**YBX1 Y-box-binding protein 1, Homo sapiens (entries 1 to 255 of 1275)**

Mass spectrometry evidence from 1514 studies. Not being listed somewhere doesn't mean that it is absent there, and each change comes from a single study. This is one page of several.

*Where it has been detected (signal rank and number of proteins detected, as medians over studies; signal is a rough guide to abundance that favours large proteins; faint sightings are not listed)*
• colon cancer cells | #52 of 6100 (1 study)
• RCC4 cells | #58 of 6300 (1 study)
• SCC61 cells | #44 of 3300 (1 study)
• mammary xenograft tumor (Homo sapiens with Mus musculus) | #77 of 8100 (1 study)
• germinal vesicle oocytes | #72 of 6000 (1 study)
• blastocyst | #75 of 5800 (1 study)
• LS174T cells | #68 of 4700 (2 studies, 65 to 72)
• hematopoietic stem cells | #61 of 3500 (1 study)
• ERα-CALUX cells | #74 of 4700 (1 study)
• T-REx-293 cells | #91 of 7100 (2 studies, 62 to 120)
• A375R cells | #82 of 5600 (1 study)
• OPM-2 cells | #99 of 8100 (1 study)
• Huh7 cells (Homo sapiens with Zika virus) | #48 of 1800 (1 study)
• SK-N-SH cells (Homo sapiens with West Nile virus) | #65 of 3200 (1 study)
• H1688 cells | #55 of 2200 (1 study)
• PNT1A cells | #87 of 5300 (1 study)
• SK-MEL-239 cells | #83 of 4700 (1 study)
• SQ20B cells | #69 of 3200 (1 study)
• 451Lu cells | #77 of 4000 (1 study)
• OCI-AML3 cells | #83 of 4300 (3 studies, 65 to 340)
• H1299 cells | #110 of 7300 (3 studies, 65 to 120)
• SK-N-SH cells (Homo sapiens with Japanese encephalitis virus) | #73 of 3200 (1 study)
• HMy2.C1R cells | #110 of 7700 (1 study)
• liver sinusoidal endothelial cells | #110 of 6800 (1 study)
• H460 cells | #92 of 4800 (2 studies, 53 to 130)
• LP-1 cells | #120 of 8100 (1 study)
• NBL-S cells | #84 of 3900 (1 study)
• iPSC-derived midbrain progenitor cells | #110 of 6700 (1 study)
• HMC3 cells | #130 of 8100 (2 studies, 56 to 200)
• P12-ICHIKAWA cells | #83 of 3300 (1 study)
• NLF cells | #86 of 3600 (1 study)
• lymphoma cell lines | #140 of 9100 (1 study)
• SUIT-2.028 cells | #61 of 1700 (1 study)
• HUVEC-CS cells | #110 of 5900 (1 study)
• IMR-32 cells | #83 of 3200 (1 study)
• H1975 cells | #82 of 3000 (1 study)
• HEK293 Flp-In cells | #140 of 8400 (1 study)
• SK-BR-3 cells | #100 of 4500 (2 studies, 94 to 110)
• frontal lobe | #84 of 3000 (1 study)
• HBEC3-KT cells | #110 of 4600 (1 study)
• A431/CCKBR cells | #93 of 3500 (1 study)
• WPMY-1 cells | #87 of 3100 (1 study)
• HEL cells | #120 of 5500 (1 study)
• double-positive cells | #120 of 5800 (1 study)
• MOLT-16 cells | #94 of 3400 (1 study)
• CCRF-CEM cells | #98 of 3600 (1 study)
• PEER cells | #98 of 3400 (1 study)
• MCF7-TR cells | #61 of 1300 (1 study)
• MNT-1 cells | #130 of 5800 (2 studies, 60 to 200)
• SW48 cells | #100 of 3400 (1 study)
• KBM-7 cells | #150 of 7500 (1 study)
• LN-18 cells | #85 of 2300 (1 study)
• Huh7 cells (Homo sapiens with Dengue virus) | #77 of 1800 (1 study)
• JSQ-3 cells | #100 of 3300 (1 study)
• cytotrophoblast progenitor cells | #100 of 2900 (1 study)
• neuroblastoma cells | #74 of 1600 (3 studies, 30 to 390)
• OCI-AML2 cells | #140 of 5200 (2 studies, 48 to 220)
• neurons | #140 of 5800 (1 study)
• C-28/I2 cells | #120 of 3800 (1 study)
• HPDE cells | #97 of 2500 (1 study)
• hTERT-BJ-5ta fibroblasts | #93 of 2300 (1 study)
• OVCAR-3 cells | #170 of 7300 (3 studies, 41 to 1800)
• RKO cells | #140 of 5200 (9 studies, middle half 120 to 260)
• THP-1 cells (Homo sapiens with Semliki Forest virus) | #140 of 4900 (1 study)
• Ewing sarcoma cells | #180 of 7300 (1 study)
• EBC-1 cells | #150 of 5000 (2 studies, 140 to 150)
• SK-N-SH cells | #120 of 3300 (1 study)
• Patu-T cells | #110 of 2800 (1 study)
• SUP-T1 cells | #110 of 2700 (2 studies, 88 to 140)
• Ramos cells | #150 of 4500 (5 studies, 46 to 300)
• pluripotent stem cells | #160 of 5600 (1 study)
• imBMEP-A cells | #130 of 3500 (1 study)
• DKFZ-BT40 cells | #160 of 5600 (1 study)
• menstrual blood-derived mesenchymal stem cells | #79 of 1300 (1 study)
• Flp-In 293 cells | #190 of 7700 (1 study)
• KG-1a cells | #170 of 6000 (1 study)
• H441 cells | #200 of 7700 (2 studies, 160 to 230)
• HD-MB03 cells | #150 of 4300 (2 studies, 130 to 170)
• hESC-derived organoids | #190 of 7200 (1 study)
• WM-266-4 cells | #110 of 2500 (1 study)
• HSB-2 cells | #130 of 3300 (1 study)
• RPTEC/TERT1 cells | #140 of 4000 (1 study)
• jejunal enteroids | #190 of 6700 (1 study)
• 143B cells | #160 of 4500 (1 study)
• cultured cancer cells | #210 of 8300 (1 study)
• KARPAS-45 cells | #140 of 3400 (1 study)
• neural stem cell spheroids | #120 of 2600 (1 study)
• hepatic stellate cells | #190 of 6400 (1 study)
• LOUCY cells | #140 of 3600 (1 study)
• ES-2 cells | #170 of 4800 (1 study)
• MEG-01 cells | #210 of 7300 (2 studies, 180 to 230)
• Huh7 xenograft tumor (Homo sapiens with Mus musculus) | #160 of 4400 (1 study)
• HFF-1 cells (Homo sapiens with Monkeypox virus) | #130 of 3000 (1 study)
• SCC13 cells | #160 of 4400 (1 study)
• HT-29 cells | #210 of 7500 (5 studies, 80 to 430)
• trophectoderm stem cells | #140 of 3000 (1 study)
• cholangiocytes | #210 of 7500 (1 study)
• SW620 cells | #180 of 5000 (6 studies, 79 to 460)
• ALL-SIL cells | #140 of 3300 (1 study)
• glioma stem cells | #210 of 7000 (3 studies, 46 to 360)
• NCI-H2030 cells | #190 of 5600 (2 studies, 180 to 200)
• A549-ACE2 cells (Homo sapiens with Severe acute respiratory syndrome-related coronavirus) | #190 of 5700 (1 study)
• prostate tumor xenograft | #98 of 1500 (1 study)
• Huh7 cells (Homo sapiens with Poliovirus) | #110 of 1800 (1 study)
• WM989-A6-G3 cells | #43 of 280 (1 study)
• A549 cells (Homo sapiens with Influenza B virus) | #190 of 5300 (1 study)
• SK-MEL-2 cells | #210 of 6600 (1 study)
• T cells | #160 of 3700 (7 studies, 72 to 980)
• NT2 cells | #200 of 6100 (2 studies, 180 to 230)
• A375 cells | #200 of 5800 (15 studies, middle half 140 to 250)
• EA.hy926 cells | #230 of 7900 (2 studies, 180 to 290)
• HFE cells | #110 of 1700 (1 study)
• SKOV3-IP1 cells | #210 of 6300 (1 study)
• brain organoids (Homo sapiens with Oropouche virus) | #200 of 5200 (1 study)
• BeWo b30 cells | #170 of 4000 (1 study)
• KG-1 cells | #210 of 6000 (1 study)
• Mono-Mac-6 cells | #210 of 6000 (1 study)
• HUVEC | #210 of 6000 (7 studies, 11 to 920)
• HPB-ALL cells | #160 of 3200 (1 study)
• HFE145 cells | #140 of 2400 (1 study)
• SUIT-2 cells | #130 of 2300 (2 studies, 69 to 200)
• LUHMES cells | #190 of 4700 (2 studies, 160 to 230)
• OVSAHO cells | #200 of 5000 (1 study)
• CD8+ CAR-T cells | #220 of 6400 (1 study)
• pancreatic cancer cells | #230 of 6300 (3 studies, 140 to 1700)
• SK-N-BE(2) cells (Homo sapiens with Human alphaherpesvirus 3) | #220 of 5600 (1 study)
• CaOV3 cells | #210 of 5000 (1 study)
• stem cell-derived islets | #200 of 4700 (1 study)
• HEK293T cells (Homo sapiens with Human immunodeficiency virus 1) | #82 of 800 (1 study)
• BT40 cells | #200 of 4600 (1 study)
• Jurkat cells | #220 of 5600 (19 studies, middle half 160 to 460)
• HCCLM3 cells | #220 of 5800 (1 study)
• acute myeloid leukemia cells | #190 of 4300 (1 study)
• ECRF24 cells | #170 of 3300 (1 study)
• U937 cells | #220 of 5400 (6 studies, 40 to 420)
• UT-7 cells | #230 of 5900 (1 study)
• THP-1 cells | #210 of 4800 (17 studies, middle half 160 to 400)
• melanoma tumor | #160 of 2700 (1 study)
• OECM-1 cells | #240 of 6700 (1 study)
• AC16 cells | #240 of 6500 (2 studies, 140 to 340)
• iPSC-derived cardiomyocyte differentiation culture | #200 of 4400 (1 study)
• HT-1080 cells | #220 of 5000 (5 studies, 170 to 290)
• NCI-H1650 cells | #180 of 3300 (1 study)
• trophectoderm-like cells | #280 of 8600 (1 study)
• SH-SY5Y cells | #260 of 7100 (15 studies, middle half 150 to 440)
• neural stem cells | #280 of 8400 (2 studies, 160 to 400)
• bone marrow mesenchymal progenitor cells | #180 of 3500 (1 study)
• KM12C cells | #250 of 6800 (1 study)
• HFF-1 cells | #210 of 4700 (4 studies, 130 to 450)
• HLE-B3 cells | #210 of 4600 (1 study)
• MV4-11 cells | #250 of 6300 (6 studies, 19 to 1300)
• BE(2)-C cells | #230 of 5400 (2 studies, 190 to 270)
• MDA-MB-435 cells | #140 of 2000 (1 study)
• K562 cells | #240 of 5900 (23 studies, middle half 150 to 540)
• ACHN cells | #190 of 3400 (1 study)
• LPS141 cells | #260 of 6600 (1 study)
• Kasumi-1 cells | #220 of 4500 (3 studies, 77 to 270)
• patient-derived glioblastoma cells | #200 of 4100 (1 study)
• THP-1 cells (Homo sapiens with Mycobacterium marinum) | #180 of 3100 (1 study)
• SIG-M5 cells | #250 of 5800 (1 study)
• tumor pericytes | #240 of 5600 (1 study)
• OMM2.5 cells | #190 of 3400 (1 study)
• PLB-985 cells | #250 of 5900 (1 study)
• MKN cells | #150 of 2200 (1 study)
• H226 cells | #180 of 3100 (1 study)
• MUTZ-3 cells | #210 of 4200 (1 study)
• CD4+ CAR-T cells | #240 of 5100 (1 study)
• differentiated SH-SY5Y cells | #120 of 1300 (1 study)
• SK-N-BE(2)-C cells | #230 of 4700 (1 study)
• SK-N-BE(2) cells | #270 of 6600 (2 studies, 140 to 400)
• HMEC-1 cells | #190 of 3300 (1 study)
• SK-OV-3 cells | #200 of 3400 (6 studies, 47 to 670)
• LNCaP AI cells | #280 of 6700 (1 study)
• aortic smooth muscle cells | #240 of 5300 (1 study)
• adipose-derived stem cells | #190 of 3100 (1 study)
• Mast97 cells | #320 of 8700 (1 study)
• OCI-AML5 cells | #260 of 5900 (1 study)
• HEK293T cells | #240 of 4900 (47 studies, middle half 150 to 400)
• Huh7 cells | #270 of 6500 (14 studies, middle half 110 to 450)
• SW480 cells | #270 of 6500 (9 studies, middle half 230 to 460)
• KM12SM cells | #280 of 6700 (1 study)
• SNU-475 cells | #110 of 1000 (1 study)
• MDA-MB-468 cells | #260 of 5600 (5 studies, 200 to 3600)
• B cells | #180 of 2900 (3 studies, 110 to 1800)
• microglia | #290 of 7200 (1 study)
• iPSC-derived cortical neurons | #260 of 5500 (2 studies, 240 to 270)
• KGN cells | #220 of 4100 (3 studies, 210 to 360)
• RS4;11 cells | #260 of 5800 (1 study)
• gastric cancer cell lines | #300 of 7500 (1 study)
• OE33 cells | #240 of 4600 (2 studies, 230 to 240)
• SGBS preadipocytes | #180 of 2600 (1 study)
• MD55A3 cells | #310 of 7700 (1 study)
• LM3 cells | #260 of 5300 (1 study)
• CuFi-5 cells | #220 of 3700 (1 study)
• H1944 cells | #180 of 2700 (1 study)
• SET-2 cells | #280 of 5900 (1 study)
• intrahepatic cholangiocarcinoma cell lines | #180 of 2700 (1 study)
• SiHa cells (Homo sapiens with Human papillomavirus type 16) | #220 of 3900 (1 study)
• DLD-1 cells | #220 of 3800 (9 studies, middle half 150 to 280)
• NIH:OVCAR-3 cells | #250 of 4900 (1 study)
• 22Rv1 cells | #260 of 5100 (9 studies, middle half 120 to 420)
• Huh1 cells | #280 of 5900 (2 studies, 200 to 350)
• PL-21 cells | #280 of 5700 (1 study)
• U251 cells | #270 of 5400 (3 studies, 150 to 330)
• SW480 and SW620 cells | #220 of 3700 (1 study)
• OVCAR-8 cells | #290 of 6000 (3 studies, 100 to 590)
• MOLM-13 cells | #260 of 4800 (4 studies, 68 to 450)
• activated CD4+ T cells | #220 of 3400 (1 study)
• CD34+ bone marrow cells | #240 of 4100 (1 study)
• MDA-MB-436 cells | #150 of 1600 (1 study)
• A2780 cells | #290 of 6100 (4 studies, 140 to 330)
• SD-1 cells | #280 of 5700 (1 study)
• HEK293 cells | #270 of 5400 (51 studies, middle half 170 to 420)
• bronchial epithelial cells (Homo sapiens with Severe acute respiratory syndrome coronavirus 2) | #270 of 5400 (1 study)
• MIA PaCa-2 cells | #270 of 5100 (13 studies, middle half 210 to 320)
• ML-2 cells | #280 of 5800 (1 study)
• CD4+ T cells | #330 of 7700 (3 studies, 190 to 330)
• bronchial epithelial cells (Homo sapiens with Severe acute respiratory syndrome-related coronavirus) | #280 of 5400 (1 study)
• HCT116 cells | #270 of 5300 (33 studies, middle half 160 to 530)
• SK-MEL-28 cells | #310 of 7000 (2 studies, 270 to 360)
• SNU-387 cells | #300 of 6300 (2 studies)
• VCaP cells | #300 of 6300 (2 studies, 260 to 340)
• HepAD38 cells | #250 of 4400 (1 study)
• IGROV1 cells | #270 of 5200 (1 study)
• dental pulp stem cells | #250 of 4400 (1 study)
• JeKo-1 cells | #280 of 5500 (1 study)
• Panc-1 cells | #290 of 5600 (8 studies, middle half 120 to 330)
• NCM460 cells | #140 of 1300 (1 study)
• HPNE cells | #270 of 4900 (1 study)
• A1847 cells | #260 of 4400 (1 study)
• bone marrow stromal stem cells | #240 of 3700 (1 study)
• neuroepithelial stem cells | #220 of 3200 (1 study)
• SEM cells | #360 of 8100 (1 study)
• HEK293T cells (Homo sapiens with Severe acute respiratory syndrome coronavirus 2) | #290 of 5200 (1 study)
• PL45 cells | #200 of 2500 (1 study)
• MDA-MB-231 cells | #260 of 4100 (40 studies, middle half 200 to 390)
• ChiPS4 cells | #250 of 3900 (1 study)
• HEK293A cells | #260 of 4400 (1 study)
• 1411H cells | #180 of 2100 (1 study)
• lung microvascular endothelial cells | #270 of 4600 (1 study)
• monocytes | #220 of 3000 (3 studies, 130 to 390)
• BLM cells | #360 of 7700 (1 study)
• LS180 cells | #420 of 11000 (1 study)
• BJ-5ta cells | #330 of 6400 (1 study)
• glioblastoma stem cells | #220 of 2900 (2 studies, 160 to 280)
• HPAF-II cells | #260 of 3800 (2 studies, 140 to 370)
• mobilized peripheral blood CD34+ cells | #380 of 8300 (1 study)
• induced pluripotent stem cells | #340 of 7000 (20 studies, middle half 260 to 480)
• epithelial cells | #220 of 2900 (1 study)
• MAST109 cells | #390 of 8700 (1 study)
• myoblasts | #220 of 2700 (2 studies, 190 to 240)
• oral squamous cell carcinoma | #280 of 4600 (1 study)
• QBI-293 cells | #350 of 7000 (1 study)
• PC-3 and PC-3M cells | #220 of 2600 (1 study)
• myoblasts (Homo sapiens with Zika virus) | #240 of 3300 (1 study)